## Rattus norvegicus Map1s – Microtubule-associated protein 1S

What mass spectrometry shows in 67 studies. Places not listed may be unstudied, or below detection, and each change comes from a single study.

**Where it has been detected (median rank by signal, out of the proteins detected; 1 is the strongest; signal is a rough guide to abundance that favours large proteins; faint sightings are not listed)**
- NR8383 cells	rank 540 of 3700 (2 studies, 310 to 770)
- NR8383 macrophages	rank 330 of 1300 (1 study)
- cerebellum molecular layer	rank 720 of 5100 (1 study)
- INS-1E cells	rank 1100 of 6300 (2 studies, 610 to 1600)
- cerebellar white matter	rank 1000 of 4900 (1 study)
- cortical neurons	rank 930 of 3300 (2 studies, 550 to 1300)
- oligodendrocyte precursor cells	rank 990 of 3400 (1 study)
- C6 cells	rank 650 of 1300 (1 study)
- neurointermediate lobe of pituitary	rank 1600 of 7400 (2 studies, 1100 to 2000)
- frontal cortex	rank 1400 of 5800 (2 studies, 1100 to 1700)
- Sertoli cells	rank 1300 of 4400 (1 study)
- INS-1 cells	rank 1400 of 5000 (1 study)
- visual cortex	rank 890 of 1900 (1 study)
- cultured neuronal cells	rank 1600 of 6300 (1 study)
- lateral septum	rank 1300 of 3800 (1 study)
- heart primordium	rank 1800 of 7200 (1 study)
- medial amygdala	rank 1400 of 4500 (1 study)
- PC12 cells	rank 1400 of 3600 (3 studies, 700 to 1800)
- brain	rank 1400 of 3200 (9 studies, middle half 1200 to 1900)
- hippocampus	rank 1700 of 4800 (7 studies, 1100 to 2400)
- primitive heart tube	rank 2100 of 7100 (1 study)
- medial prefrontal cortex	rank 1700 of 4500 (1 study)
- prostate	rank 1600 of 3900 (1 study)
- lung	rank 1900 of 5100 (3 studies, 1800 to 2400)
- INS-1 832/13 cells	rank 1500 of 3200 (1 study)
- astrocytes	rank 1600 of 3700 (1 study)
- spleen	rank 1400 of 2600 (1 study)
- heart	rank 2000 of 5500 (4 studies, 350 to 3100)
- thymus	rank 1700 of 3800 (1 study)
- neocortex	rank 1600 of 3300 (1 study)
- RCS cells	rank 1700 of 3400 (1 study)
- spinal cord	rank 2200 of 5500 (4 studies, 170 to 3100)
- bone marrow mesenchymal stromal cells	rank 2500 of 7300 (1 study)
- cerebral cortex	rank 1900 of 3900 (1 study)
- cardiomyocytes	rank 2000 of 4200 (2 studies, 1600 to 2300)
- spermatocytes	rank 2100 of 4300 (1 study)
- cardiac fibroblasts	rank 1700 of 2800 (1 study)
- nucleus accumbens	rank 2600 of 5900 (2 studies, 2400 to 2800)
- left atrium	rank 2500 of 5600 (1 study)
- spermatids	rank 2200 of 4200 (1 study)
- testis	rank 1800 of 2900 (3 studies, 1700 to 2000)
- right atrium	rank 2700 of 5700 (1 study)
- skeletal muscle	rank 2100 of 3400 (1 study)
- right ventricle	rank 2600 of 5300 (1 study)
- atrial cardiomyocytes	rank 2500 of 4400 (1 study)
- left ventricle	rank 2800 of 5400 (1 study)
- heart left ventricle	rank 2200 of 3300 (2 studies, 2100 to 2400)
- kidney	rank 4000 of 7300 (3 studies, 2600 to 4300)

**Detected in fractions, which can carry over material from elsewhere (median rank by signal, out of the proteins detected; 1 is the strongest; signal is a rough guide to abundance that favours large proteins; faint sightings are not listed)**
- cultured neurons, membranes	rank 380 of 2300 (1 study)
- INS-1E cells, cytoplasm	rank 780 of 6800 (1 study)
- L6 myoblasts, membranes	rank 1500 of 6200 (1 study)
- frontal cortex, synaptosomes	rank 1800 of 6700 (1 study)
- INS-1E cells, membranes	rank 2800 of 9300 (1 study)

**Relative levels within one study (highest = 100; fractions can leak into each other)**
- brain 100, spleen 50, testis 39, lung 31, down to kidney 14
- fractions of INS-1E cells: cytoplasm 100, whole 35, membranes 15, nucleus 6

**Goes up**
- 7-day myotubes vs undifferentiated myoblasts, in membrane-enriched fraction of rat L6 myoblast cell line differentiated into myotubes: 1.4-fold (n=3)

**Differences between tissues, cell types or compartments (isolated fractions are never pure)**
- cytoplasm vs total lysate, in Rattus norvegicus INS-1E cells: 2.3-fold higher (n=3)
- membrane fraction vs total lysate, in Rattus norvegicus INS-1E cells: 2.9-fold lower (n=3)
- nucleus vs total lysate, in Rattus norvegicus INS-1E cells: 5.5-fold lower (n=3)
- liver vs brain, in Rattus norvegicus: 21-fold lower (n=8, technical repeats)
- testis vs kidney, in Rattus norvegicus: 1.7-fold higher (n=4)

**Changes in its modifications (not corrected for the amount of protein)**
- S465 phosphorylation (P0C5W1): hyperosmotic stress vs untreated, in differentiated rat L6 myotubes: 3-fold lower (n=3)
- S519 phosphorylation (P0C5W1): myocardial hypertrophy and fibrosis model vs control, in rat cardiac cells in an in vitro model of myocardial hypertrophy and fibrosis: 1.7-fold lower (n=3)
- S657 phosphorylation (P0C5W1): aripiprazole vs untreated, in differentiated rat L6 myotubes: 1.7-fold lower (n=4)
- T658 phosphorylation (P0C5W1): hyperosmotic stress vs untreated, in differentiated rat L6 myotubes: 2.3-fold lower (n=3)